## SAUSA300_0093 – Transcriptional regulator, LysR family domain protein in Staphylococcus aureus

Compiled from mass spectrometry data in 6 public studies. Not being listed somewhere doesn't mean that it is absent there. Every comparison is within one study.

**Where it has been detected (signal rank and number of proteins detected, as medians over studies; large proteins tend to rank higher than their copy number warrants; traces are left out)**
cultured cells: #910 of 1900 (3 studies, 890 to 1300)

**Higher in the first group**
Staphylococcus aureus USA300 JE2 cultures in BHI broth | cefazolin (16 µg/mL) vs untreated | 2.1× (n=3)

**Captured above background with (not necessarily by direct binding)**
probe-labelled Staphylococcus aureus USA300 cells, avidin pull-down | probe Cl-PM-P1 10 µM vs DMSO | 36× (n=4)
probe-labelled proteins enriched from live Staphylococcus aureus USA300 TnpdxS cells | PL11 probe enrichment vs DMSO | 2.6× (n=3)